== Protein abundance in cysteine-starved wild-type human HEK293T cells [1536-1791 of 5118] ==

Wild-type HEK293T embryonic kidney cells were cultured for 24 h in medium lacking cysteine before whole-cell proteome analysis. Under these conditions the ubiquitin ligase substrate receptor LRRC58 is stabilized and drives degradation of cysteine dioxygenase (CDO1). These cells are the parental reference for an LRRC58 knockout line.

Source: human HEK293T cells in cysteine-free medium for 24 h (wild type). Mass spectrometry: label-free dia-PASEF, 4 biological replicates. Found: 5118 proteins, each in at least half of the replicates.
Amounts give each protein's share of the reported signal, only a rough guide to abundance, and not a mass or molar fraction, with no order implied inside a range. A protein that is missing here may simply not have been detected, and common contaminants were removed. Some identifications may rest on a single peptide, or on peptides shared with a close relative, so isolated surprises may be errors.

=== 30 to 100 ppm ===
ABI1 Abl interactor 1 [Q8IZP0]
ABRACL Costars family protein ABRACL [Q9P1F3]
ACAT2 Acetyl-CoA acetyltransferase, cytosolic [Q9BWD1]
ACO2 Aconitate hydratase, mitochondrial [Q99798]
ACTN1 Alpha-actinin-1 [P12814]
ADAR Double-stranded RNA-specific adenosine deaminase [P55265]
ADSL Adenylosuccinate lyase [P30566]
ADSS2 Adenylosuccinate synthetase isozyme 2 [P30520]
AGFG1 Arf-GAP domain and FG repeat-containing protein 1 [P52594]
AK6 Adenylate kinase isoenzyme 6 [Q9Y3D8]
AKAP8 A-kinase anchor protein 8 [O43823]
ALDH1B1 Aldehyde dehydrogenase X, mitochondrial [P30837]
ALDH2 Aldehyde dehydrogenase, mitochondrial [P05091]
ALG13 UDP-N-acetylglucosamine transferase subunit ALG13 [Q9NP73]
ANKRD17 Ankyrin repeat domain-containing protein 17 [O75179]
AP2S1 AP-2 complex subunit sigma [P53680]
ARFGAP1 ADP-ribosylation factor GTPase-activating protein 1 [Q8N6T3]
ARIH1 E3 ubiquitin-protein ligase ARIH1 [Q9Y4X5]
ARL8B ADP-ribosylation factor-like protein 8B [Q9NVJ2]
ARPC2 Actin-related protein 2/3 complex subunit 2 [O15144]
ARPC4 Actin-related protein 2/3 complex subunit 4 [P59998]
ARPC5L Actin-related protein 2/3 complex subunit 5-like protein [Q9BPX5]
ASF1B Histone chaperone ASF1B [Q9NVP2]
ASRGL1 Isoaspartyl peptidase/L-asparaginase [Q7L266]
ATP5MF ATP synthase F(0) complex subunit f, mitochondrial [P56134]
ATP6V1A V-type proton ATPase catalytic subunit A [P38606]
ATP6V1B2 V-type proton ATPase subunit B, brain isoform [P21281]
BAG6 Large proline-rich protein BAG6 [P46379]
BCAT2 Branched-chain-amino-acid aminotransferase, mitochondrial [O15382]
BLMH Bleomycin hydrolase [Q13867]
BLVRB Flavin reductase (NADPH) [P30043]
BOLA1 BolA-like protein 1 [Q9Y3E2]
BOLA3 BolA-like protein 3 [Q53S33]
BORCS7 BLOC-1-related complex subunit 7 [Q96B45]
BPNT1 3'(2'),5'-bisphosphate nucleotidase 1 [O95861]
BSDC1 BSD domain-containing protein 1 [Q9NW68]
BUD13 BUD13 homolog [Q9BRD0]
C12orf57 Protein C10 [Q99622]
C1orf174 UPF0688 protein C1orf174 [Q8IYL3]
CALCOCO1 Calcium-binding and coiled-coil domain-containing protein 1 [Q9P1Z2]
CCDC117 Coiled-coil domain-containing protein 117 [Q8IWD4]
CCDC47 PAT complex subunit CCDC47 [Q96A33]
CD47 Leukocyte surface antigen CD47 [Q08722]
CD59 CD59 glycoprotein [P13987]
CDC73 Parafibromin [Q6P1J9]
CDCA5 Sororin [Q96FF9]
CEBPB CCAAT/enhancer-binding protein beta [P17676]
CELF1 CUGBP Elav-like family member 1 [Q92879]
CEP43 Centrosomal protein 43 [O95684]
CHAF1A Chromatin assembly factor 1 subunit A [Q13111]
CHCHD6 MICOS complex subunit MIC25 [Q9BRQ6]
CHURC1 Protein Churchill [Q8WUH1]
COA5 Cytochrome c oxidase assembly factor 5 [Q86WW8]
COPA Coatomer subunit alpha [P53621]
COPS3 COP9 signalosome complex subunit 3 [Q9UNS2]
COPS4 COP9 signalosome complex subunit 4 [Q9BT78]
COPS7B COP9 signalosome complex subunit 7b [Q9H9Q2]
COPZ1 Coatomer subunit zeta-1 [P61923]
CPVL Probable serine carboxypeptidase CPVL [Q9H3G5]
CRABP2 Cellular retinoic acid-binding protein 2 [P29373]
CREB1 Cyclic AMP-responsive element-binding protein 1 [P16220]
CSRP2 Cysteine and glycine-rich protein 2 [Q16527]
CTNNBL1 Beta-catenin-like protein 1 [Q8WYA6]
CTNND1 Catenin delta-1 [O60716]
DDI2 Protein DDI1 homolog 2 [Q5TDH0]
DDX39A ATP-dependent RNA helicase DDX39A [O00148]
DDX3X ATP-dependent RNA helicase DDX3X [O00571]
DHFR Dihydrofolate reductase [P00374]
DNAJB1 DnaJ homolog subfamily B member 1 [P25685]
DNAJC10 DnaJ homolog subfamily C member 10 [Q8IXB1]
DNM2 Dynamin-2 [P50570]
DOHH Deoxyhypusine hydroxylase [Q9BU89]
ECH1 Delta(3,5)-Delta(2,4)-dienoyl-CoA isomerase, mitochondrial [Q13011]
EIF1AD Probable RNA-binding protein EIF1AD [Q8N9N8]
EIF2S3 Eukaryotic translation initiation factor 2 subunit 3 [P41091]
EMG1 Ribosomal RNA small subunit methyltransferase NEP1 [Q92979]
EML4 Echinoderm microtubule-associated protein-like 4 [Q9HC35]
EPB41L3 Band 4.1-like protein 3 [Q9Y2J2]
EPS15L1 Epidermal growth factor receptor substrate 15-like 1 [Q9UBC2]
ERVK3-1 Endogenous retrovirus group K3 member 1 [B3KNS4]
ESS2 Splicing factor ESS-2 homolog [Q96DF8]
FAM107B Protein FAM107B [Q9H098]
FKBP14 Peptidyl-prolyl cis-trans isomerase FKBP14 [Q9NWM8]
FLOT2 Flotillin-2 [Q14254]
FTSJ3 pre-rRNA 2'-O-ribose RNA methyltransferase FTSJ3 [Q8IY81]
GET3 ATPase GET3 [O43681]
GINS3 DNA replication complex GINS protein PSF3 [Q9BRX5]
GMNN Geminin [O75496]
GON7 EKC/KEOPS complex subunit GON7 [Q9BXV9]
GPALPP1 GPALPP motifs-containing protein 1 [Q8IXQ4]
GPHN Gephyrin [Q9NQX3]
GRIPAP1 GRIP1-associated protein 1 [Q4V328]
GSS Glutathione synthetase [P48637]
GSTM3 Glutathione S-transferase Mu 3 [P21266]
GTF2F2 General transcription factor IIF subunit 2 [P13984]
GUK1 Guanylate kinase [Q16774]
HADHA Trifunctional enzyme subunit alpha, mitochondrial [P40939]
HDLBP Vigilin [Q00341]
HEATR3 HEAT repeat-containing protein 3 [Q7Z4Q2]
HEBP1 Heme-binding protein 1 [Q9NRV9]
HEXB Beta-hexosaminidase subunit beta [P07686]
HGS Hepatocyte growth factor-regulated tyrosine kinase substrate [O14964]
HIBADH 3-hydroxyisobutyrate dehydrogenase, mitochondrial [P31937]
HK2 Hexokinase-2 [P52789]
HLA-C HLA class I histocompatibility antigen, C alpha chain [P10321]
HNRNPUL2 Heterogeneous nuclear ribonucleoprotein U-like protein 2 [Q1KMD3]
HSPBP1 Hsp70-binding protein 1 [Q9NZL4]
IKBKG NF-kappa-B essential modulator [Q9Y6K9]
IPO11 Importin-11 [Q9UI26]
IPO4 Importin-4 [Q8TEX9]
ISYNA1 Inositol-3-phosphate synthase 1 [Q9NPH2]
ITPA Inosine triphosphate pyrophosphatase [Q9BY32]
JUN Transcription factor Jun [P05412]
KIAA1143 Uncharacterized protein KIAA1143 [Q96AT1]
KPNA3 Importin subunit alpha-4 [O00505]
LAMTOR4 Ragulator complex protein LAMTOR4 [Q0VGL1]
LAP3 Cytosol aminopeptidase [P28838]
LGALS3BP Galectin-3-binding protein [Q08380]
LIMD1 LIM domain-containing protein 1 [Q9UGP4]
LSM14A Protein LSM14 homolog A [Q8ND56]
LUZP1 Leucine zipper protein 1 [Q86V48]
LZTFL1 Leucine zipper transcription factor-like protein 1 [Q9NQ48]
MAP7 Ensconsin [Q14244]
MARS1 Methionine--tRNA ligase, cytoplasmic [P56192]
MCM5 DNA replication licensing factor MCM5 [P33992]
MCTS1 Malignant T-cell-amplified sequence 1 [Q9ULC4]
MED21 Mediator of RNA polymerase II transcription subunit 21 [Q13503]
METAP2 Methionine aminopeptidase 2 [P50579]
MIS18A Protein Mis18-alpha [Q9NYP9]
MRPL39 Large ribosomal subunit protein mL39 [Q9NYK5]
MRPL46 Large ribosomal subunit protein mL46 [Q9H2W6]
MRPL58 Large ribosomal subunit protein mL62 [Q14197]
MRPS23 Small ribosomal subunit protein mS23 [Q9Y3D9]
MRPS6 Small ribosomal subunit protein bS6m [P82932]
MTA2 Metastasis-associated protein MTA2 [O94776]
MYH14 Myosin-14 [Q7Z406]
NAA50 N-alpha-acetyltransferase 50 [Q9GZZ1]
NANS N-acetylneuraminate-9-phosphate synthase [Q9NR45]
NAPA Alpha-soluble NSF attachment protein [P54920]
NAPG Gamma-soluble NSF attachment protein [Q99747]
NCOA6 Nuclear receptor coactivator 6 [Q14686]
NCSTN Nicastrin [Q92542]
NDUFB11 NADH dehydrogenase [ubiquinone] 1 beta subcomplex subunit 11, mitochondrial [Q9NX14]
NDUFS1 NADH-ubiquinone oxidoreductase 75 kDa subunit, mitochondrial [P28331]
NFYB Nuclear transcription factor Y subunit beta [P25208]
NIN Ninein [Q8N4C6]
NOL11 Nucleolar protein 11 [Q9H8H0]
NOL8 Nucleolar protein 8 [Q76FK4]
NSRP1 Nuclear speckle splicing regulatory protein 1 [Q9H0G5]
NUDT21 Cleavage and polyadenylation specificity factor subunit 5 [O43809]
NUP37 Nucleoporin Nup37 [Q8NFH4]
NUP58 Nucleoporin p58/p45 [Q9BVL2]
OLA1 Obg-like ATPase 1 [Q9NTK5]
OSTF1 Osteoclast-stimulating factor 1 [Q92882]
P3H1 Prolyl 3-hydroxylase 1 [Q32P28]
PAPOLA Poly(A) polymerase alpha [P51003]
PCBP3 Poly(rC)-binding protein 3 [P57721]
PCK2 Phosphoenolpyruvate carboxykinase [GTP], mitochondrial [Q16822]
PCLAF PCNA-associated factor [Q15004]
PEPD Xaa-Pro dipeptidase [P12955]
PES1 Pescadillo homolog [O00541]
PGM2 Phosphopentomutase [Q96G03]
PHC2 Polyhomeotic-like protein 2 [Q8IXK0]
PLD3 5'-3' exonuclease PLD3 [Q8IV08]
PLPBP Pyridoxal phosphate homeostasis protein [O94903]
PML Protein PML [P29590]
POLR1H DNA-directed RNA polymerase I subunit RPA12 [Q9P1U0]
POLR2E DNA-directed RNA polymerases I, II, and III subunit RPABC1 [P19388]
POLR2H DNA-directed RNA polymerases I, II, and III subunit RPABC3 [P52434]
POLR3G DNA-directed RNA polymerase III subunit RPC7 [O15318]
POM121 Nuclear envelope pore membrane protein POM 121 [Q96HA1]
PPP1R11 E3 ubiquitin-protein ligase PPP1R11 [O60927]
PPP1R7 Protein phosphatase 1 regulatory subunit 7 [Q15435]
PPP1R8 Nuclear inhibitor of protein phosphatase 1 [Q12972]
PPP2CA Serine/threonine-protein phosphatase 2A catalytic subunit alpha isoform [P67775]
PRKDC DNA-dependent protein kinase catalytic subunit [P78527]
PSMD3 26S proteasome non-ATPase regulatory subunit 3 [O43242]
QRICH1 Transcriptional regulator QRICH1 [Q2TAL8]
RAB21 Ras-related protein Rab-21 [Q9UL25]
RABEP2 Rab GTPase-binding effector protein 2 [Q9H5N1]
RARS1 Arginine--tRNA ligase, cytoplasmic [P54136]
RBFOX2 RNA binding protein fox-1 homolog 2 [O43251]
RBIS Ribosomal biogenesis factor [Q8N0T1]
RBM12 RNA-binding protein 12 [Q9NTZ6]
RBM39 RNA-binding protein 39 [Q14498]
RBMS1 RNA-binding motif, single-stranded-interacting protein 1 [P29558]
RBPMS RNA-binding protein with multiple splicing [Q93062]
RCC2 Protein RCC2 [Q9P258]
REXO4 RNA exonuclease 4 [Q9GZR2]
RNF181 E3 ubiquitin-protein ligase RNF181 [Q9P0P0]
RNF7 RING-box protein 2 [Q9UBF6]
RO60 RNA-binding protein RO60 [P10155]
RPN2 Dolichyl-diphosphooligosaccharide--protein glycosyltransferase subunit 2 [P04844]
RRM1 Ribonucleoside-diphosphate reductase large subunit [P23921]
RTF1 RNA polymerase-associated protein RTF1 homolog [Q92541]
RTRAF RNA transcription, translation and transport factor protein [Q9Y224]
SBDS Ribosome maturation protein SBDS [Q9Y3A5]
SCAMP3 Secretory carrier-associated membrane protein 3 [O14828]
SDHA Succinate dehydrogenase [ubiquinone] flavoprotein subunit, mitochondrial [P31040]
SDHAF4 Succinate dehydrogenase assembly factor 4, mitochondrial [Q5VUM1]
SEC16A Protein transport protein Sec16A [O15027]
SEC24C Protein transport protein Sec24C [P53992]
SEC31A Protein transport protein Sec31A [O94979]
SEC61G Protein transport protein Sec61 subunit gamma [P60059]
SELENOM Selenoprotein M [Q8WWX9]
SEPHS1 Selenide, water dikinase 1 [P49903]
SEPTIN9 Septin-9 [Q9UHD8]
SERF2 Small EDRK-rich factor 2 [P84101]
SGTB Small glutamine-rich tetratricopeptide repeat-containing protein beta [Q96EQ0]
SLBP Histone RNA hairpin-binding protein [Q14493]
SLIT2 Slit homolog 2 protein [O94813]
SLU7 Pre-mRNA-splicing factor SLU7 [O95391]
SMARCA5 SWI/SNF-related matrix-associated actin-dependent regulator of chromatin subfamily A member 5 [O60264]
SMC1A Structural maintenance of chromosomes protein 1A [Q14683]
SMC4 Structural maintenance of chromosomes protein 4 [Q9NTJ3]
SNRNP200 U5 small nuclear ribonucleoprotein 200 kDa helicase [O75643]
SNX5 Sorting nexin-5 [Q9Y5X3]
SPINDOC Spindlin interactor and repressor of chromatin-binding protein [Q9BUA3]
SRA1 Steroid receptor RNA activator 1 [Q9HD15]
SRP19 Signal recognition particle 19 kDa protein [P09132]
SRSF8 Serine/arginine-rich splicing factor 8 [Q9BRL6]
SSNA1 Microtubule nucleation factor SSNA1 [O43805]
STC2 Stanniocalcin-2 [O76061]
STEEP1 STING ER exit protein [Q9H5V9]
TACC3 Transforming acidic coiled-coil-containing protein 3 [Q9Y6A5]
TAF10 Transcription initiation factor TFIID subunit 10 [Q12962]
TAX1BP3 Tax1-binding protein 3 [O14907]
TBL1XR1 F-box-like/WD repeat-containing protein TBL1XR1 [Q9BZK7]
TIA1 Cytotoxic granule associated RNA binding protein TIA1 [P31483]
TIMM44 Mitochondrial import inner membrane translocase subunit TIM44 [O43615]
TIPIN TIMELESS-interacting protein [Q9BVW5]
TM9SF3 Transmembrane 9 superfamily member 3 [Q9HD45]
TP53BP1 TP53-binding protein 1 [Q12888]
TRIP13 Pachytene checkpoint protein 2 homolog [Q15645]
TTLL12 Tubulin--tyrosine ligase-like protein 12 [Q14166]
TXNDC9 Thioredoxin domain-containing protein 9 [O14530]
U2SURP U2 snRNP-associated SURP motif-containing protein [O15042]
UBE2O (E3-independent) E2 ubiquitin-conjugating enzyme [Q9C0C9]
USP10 Ubiquitin carboxyl-terminal hydrolase 10 [Q14694]
USP36 Ubiquitin carboxyl-terminal hydrolase 36 [Q9P275]
VDAC3 Non-selective voltage-gated ion channel VDAC3 [Q9Y277]
VPS26A Vacuolar protein sorting-associated protein 26A [O75436]
WASHC2A WASH complex subunit 2A [Q641Q2]
WDR1 WD repeat-containing protein 1 [O75083]
WDR55 WD repeat-containing protein 55 [Q9H6Y2]
WDR82 WD repeat-containing protein 82 [Q6UXN9]
XPO5 Exportin-5 [Q9HAV4]
YTHDF3 YTH domain-containing family protein 3 [Q7Z739]
ZC3H18 Zinc finger CCCH domain-containing protein 18 [Q86VM9]
ZC3H8 Zinc finger CCCH domain-containing protein 8 [Q8N5P1]
ZFAND6 AN1-type zinc finger protein 6 [Q6FIF0]
ZFR Zinc finger RNA-binding protein [Q96KR1]
ZNF148 Zinc finger protein 148 [Q9UQR1]
ZNF22 Zinc finger protein 22 [P17026]
ZNF24 Zinc finger protein 24 [P17028]
ZWINT Outer kinetochore KNL1 complex subunit ZWINT [O95229]